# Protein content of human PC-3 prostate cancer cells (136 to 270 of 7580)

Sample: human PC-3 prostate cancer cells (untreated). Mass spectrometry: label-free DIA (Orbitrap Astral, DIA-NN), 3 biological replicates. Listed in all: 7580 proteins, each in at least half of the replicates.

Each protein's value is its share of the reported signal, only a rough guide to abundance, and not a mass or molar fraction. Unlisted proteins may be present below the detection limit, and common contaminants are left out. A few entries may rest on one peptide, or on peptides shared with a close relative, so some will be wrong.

Tubulin beta-3 chain (TUBB3/TUBB6) [Q13509]: 1100 ppm; Poly(rC)-binding protein 1 (PCBP1) [Q15365]: 1100 ppm; Histone H2A.Z (H2AZ1/H2AZ2) [P0C0S5]: 1100 ppm; Glucosidase 2 subunit beta (PRKCSH) [P14314]: 1100 ppm; Large ribosomal subunit protein uL1 (RPL10A) [P62906]: 1000 ppm; Hepatoma-derived growth factor (HDGF) [P51858]: 1000 ppm; Activator of 90 kDa heat shock protein ATPase homolog 1 (AHSA1) [O95433]: 1000 ppm; Exportin-2 (CSE1L) [P55060]: 1000 ppm; Serine/arginine-rich splicing factor 5 (SRSF5) [Q13243]: 1000 ppm; Large ribosomal subunit protein uL24 (RPL26/RPL26L1) [P61254]: 1000 ppm; Small ribosomal subunit protein uS4 (RPS9) [P46781]: 990 ppm; Heterogeneous nuclear ribonucleoprotein H (HNRNPH1) [P31943]: 990 ppm.
Small ribosomal subunit protein uS3 (RPS3) [P23396]: 990 ppm; Cytochrome c (CYCS) [P99999]: 980 ppm; Small ribosomal subunit protein uS2 (RPSA/RPSA2) [P08865]: 980 ppm; Elongation factor 1-beta (EEF1B2) [P24534]: 980 ppm; Phosphatidylethanolamine-binding protein 1 (PEBP1) [P30086]: 970 ppm; Ras-related protein Rab-1A (RAB1A/RAB1B) [P62820]: 970 ppm; Ubiquitin-like modifier-activating enzyme 1 (UBA1) [P22314]: 960 ppm; Peptidyl-prolyl cis-trans isomerase E (PPIE) [Q9UNP9]: 960 ppm; Tropomyosin 3 (DKFZp686J1372) [J3KN67]: 960 ppm; Proliferation-associated protein 2G4 (PA2G4) [Q9UQ80]: 960 ppm; Interleukin enhancer-binding factor 3 (ILF3/STRBP) [Q12906]: 960 ppm; Y-box-binding protein 1 (YBX1) [P67809]: 960 ppm.
Ubiquitin-like protein NEDD8 (NEDD8) [Q15843]: 960 ppm; Small ribosomal subunit protein uS19 (RPS15) [P62841]: 950 ppm; RNA-binding motif protein, X chromosome (RBMX/RBMXL1) [P38159]: 950 ppm; CD59 glycoprotein (CD59) [P13987]: 950 ppm; Lamin-B1 (LMNB1) [P20700]: 950 ppm; Large ribosomal subunit protein eL31 (RPL31) [P62899]: 950 ppm; Splicing factor, proline- and glutamine-rich (SFPQ) [P23246]: 940 ppm; Peptidyl-prolyl cis-trans isomerase FKBP1A (FKBP1A) [P62942]: 940 ppm; Large ribosomal subunit protein uL10 (RPLP0) [P05388]: 940 ppm; Probable RNA polymerase II nuclear localization protein SLC7A6OS (SLC7A6OS) [Q96CW6]: 940 ppm; KH domain-containing, RNA-binding, signal transduction-associated protein 3 (KHDRBS3/KHDRBS1/KHDRBS2) [O75525]: 930 ppm; Importin subunit beta-1 (KPNB1) [Q14974]: 920 ppm.
Small ribosomal subunit protein RACK1 (RACK1) [P63244]: 920 ppm; D-3-phosphoglycerate dehydrogenase (PHGDH) [O43175]: 920 ppm; T-complex protein 1 subunit delta (CCT4) [P50991]: 910 ppm; Peptidyl-prolyl cis-trans isomerase B (PPIB) [P23284]: 900 ppm; Large ribosomal subunit protein uL2 (RPL8) [P62917]: 900 ppm; 14-3-3 protein gamma (YWHAG) [P61981]: 890 ppm; Small ribosomal subunit protein uS8 (RPS15A) [P62244]: 890 ppm; Large ribosomal subunit protein uL18 (RPL5) [P46777]: 880 ppm; Protein FAM162A (FAM162A) [Q96A26]: 870 ppm; Actin-like protein (ACT) [Q562Z4]: 870 ppm; Lactoylglutathione lyase (GLO1) [Q04760]: 860 ppm; Cytochrome c oxidase subunit 6B1 (COX6B1) [P14854]: 860 ppm.
Eukaryotic translation initiation factor 3 subunit E (EIF3E) [P60228]: 860 ppm; Serine/arginine-rich splicing factor 2 (SRSF2) [Q01130]: 850 ppm; RNA-binding protein FUS (FUS) [P35637]: 840 ppm; Large ribosomal subunit protein eL6 (RPL6) [Q02878]: 840 ppm; Large ribosomal subunit protein uL14 (RPL23) [P62829]: 830 ppm; Elongation factor Tu, mitochondrial (TUFM) [P49411]: 830 ppm; Proteasome subunit alpha type-1 (PSMA1) [P25786]: 830 ppm; CD44 antigen (CD44) [P16070]: 820 ppm; Thioredoxin domain-containing protein 17 (TXNDC17) [Q9BRA2]: 820 ppm; U1 small nuclear ribonucleoprotein 70 kDa (SNRNP70) [P08621]: 820 ppm; Myristoylated alanine-rich C-kinase substrate (MARCKS) [P29966]: 810 ppm; Large ribosomal subunit protein uL4 (RPL4) [P36578]: 810 ppm.
T-complex protein 1 subunit epsilon (CCT5) [P48643]: 810 ppm; Cytochrome c oxidase subunit 6C (COX6C) [P09669]: 800 ppm; Acidic leucine-rich nuclear phosphoprotein 32 family member B (ANP32B) [Q92688]: 800 ppm; D-dopachrome decarboxylase (DDT/DDTL) [P30046]: 790 ppm; Transferrin receptor protein 1 (TFRC) [P02786]: 790 ppm; Pterin-4-alpha-carbinolamine dehydratase (PCBD1) [P61457]: 780 ppm; Large ribosomal subunit protein eL38 (RPL38) [P63173]: 780 ppm; Eukaryotic translation initiation factor 4H (EIF4H) [Q15056]: 780 ppm; Rho-related GTP-binding protein RhoC (RHOC/RHOA/RHOB) [P08134]: 780 ppm; 6-phosphogluconolactonase (PGLS) [O95336]: 770 ppm; Small ribosomal subunit protein eS26 (RPS26/RPS26P11) [P62854]: 770 ppm; Chloride intracellular channel protein 1 (CLIC1) [O00299]: 770 ppm.
Large ribosomal subunit protein eL33 (RPL35A) [P18077]: 770 ppm; Large ribosomal subunit protein eL13 (RPL13) [P26373]: 760 ppm; ATP-dependent RNA helicase A (DHX9) [Q08211]: 760 ppm; Alpha-actinin-4 (ACTN4) [O43707]: 760 ppm; SERPINE1 mRNA-binding protein 1 (SERBP1) [Q8NC51]: 750 ppm; Large ribosomal subunit protein eL8 (RPL7A) [P62424]: 750 ppm; Serine/arginine-rich splicing factor 1 (SRSF1) [Q07955]: 750 ppm; Glycogen phosphorylase, liver form (PYGL/PYGB/PYGM) [P06737]: 750 ppm; Thioredoxin-dependent peroxide reductase, mitochondrial (PRDX3) [P30048]: 750 ppm; Non-POU domain-containing octamer-binding protein (NONO) [Q15233]: 750 ppm; Annexin A11 (ANXA11) [P50995]: 750 ppm; Serine/arginine-rich splicing factor 3 (SRSF3) [P84103]: 740 ppm.
Translationally-controlled tumor protein (TPT1) [P13693]: 740 ppm; Complement component 1 Q subcomponent-binding protein, mitochondrial (C1QBP) [Q07021]: 740 ppm; Small ribosomal subunit protein uS15 (RPS13) [P62277]: 730 ppm; Filamin-C (FLNC) [Q14315]: 730 ppm; NHP2-like protein 1 (SNU13) [P55769]: 720 ppm; Small nuclear ribonucleoprotein G (SNRPG/SNRPGP15) [P62308]: 720 ppm; Large ribosomal subunit protein eL34 (RPL34) [P49207]: 720 ppm; Zinc finger protein 324A (ZNF324/ZNF324B) [O75467]: 710 ppm; Nucleosome assembly protein 1-like 4 (NAP1L4) [Q99733]: 710 ppm; Proteasome activator complex subunit 1 (PSME1) [Q06323]: 710 ppm; X-ray repair cross-complementing protein 5 (XRCC5) [P13010]: 710 ppm; Fumarate hydratase, mitochondrial (FH) [P07954]: 710 ppm.
Calnexin (CANX) [P27824]: 700 ppm; Peptidyl-prolyl cis-trans isomerase FKBP3 (FKBP3) [Q00688]: 700 ppm; Bifunctional phosphoribosylaminoimidazole carboxylase/phosphoribosylaminoimidazole succinocarboxamide synthetase (PAICS) [P22234]: 700 ppm; Small ribosomal subunit protein eS12 (RPS12) [P25398]: 700 ppm; Superoxide dismutase [Cu-Zn] (SOD1) [P00441]: 700 ppm; NAD(P)H dehydrogenase [quinone] 1 (NQO1) [P15559]: 700 ppm; Transformer-2 protein homolog beta (TRA2B) [P62995]: 690 ppm; Nascent polypeptide-associated complex subunit alpha (NACA) [Q13765]: 690 ppm; Ubiquitin-conjugating enzyme E2 N (UBE2N) [P61088]: 690 ppm; Neutral alpha-glucosidase AB (GANAB) [Q14697]: 690 ppm; Protein phosphatase 1G (PPM1G) [O15355]: 690 ppm; Eukaryotic translation initiation factor 2 subunit 1 (EIF2S1) [P05198]: 690 ppm.
Hsc70-interacting protein (ST13/ST13P5) [P50502]: 690 ppm; DNA repair nuclease/redox regulator APEX1 (APEX1) [P27695]: 680 ppm; Eukaryotic translation initiation factor 5 (EIF5) [P55010]: 680 ppm; Acyl-CoA-binding protein (DBI) [P07108]: 680 ppm; Large ribosomal subunit protein eL18 (RPL18) [Q07020]: 670 ppm; Ubiquitin-like FUBI-ribosomal protein eS30 fusion protein (FAU) [P62861]: 670 ppm; Proliferating cell nuclear antigen (PCNA) [P12004]: 670 ppm; Eukaryotic translation initiation factor 6 (EIF6) [P56537]: 670 ppm; Trifunctional enzyme subunit beta, mitochondrial (HADHB) [P55084]: 670 ppm; Hippocalcin-like protein 1 (HPCAL1) [P37235]: 660 ppm; Chromobox protein homolog 3 (CBX3) [Q13185]: 660 ppm; Cystatin-B (CSTB) [P04080]: 660 ppm.
Far upstream element-binding protein 1 (FUBP1) [Q96AE4]: 660 ppm; Glutaredoxin-3 (GLRX3) [O76003]: 660 ppm; Adenylate kinase 4, mitochondrial (AK4) [P27144]: 660 ppm; Protein disulfide-isomerase A4 (PDIA4) [P13667]: 660 ppm; Adenosine 5'-monophosphoramidase HINT1 (HINT1) [P49773]: 650 ppm; Proteasome subunit alpha type-7 (PSMA7) [O14818]: 650 ppm; rRNA 2'-O-methyltransferase fibrillarin (FBL) [P22087]: 650 ppm; Sodium/potassium-transporting ATPase subunit alpha-1 (ATP1A1) [P05023]: 650 ppm; Cytochrome b-c1 complex subunit 1, mitochondrial (UQCRC1) [P31930]: 640 ppm; Clathrin light chain A (CLTA) [P09496]: 640 ppm; T-complex protein 1 subunit gamma (CCT3) [P49368]: 640 ppm; Cytochrome c oxidase subunit NDUFA4 (NDUFA4) [O00483]: 640 ppm.
Tumor protein D54 (TPD52L2) [O43399]: 640 ppm; Complement decay-accelerating factor (CD55) [P08174]: 640 ppm; ATP-dependent RNA helicase DDX39A (DDX39A) [O00148]: 630 ppm.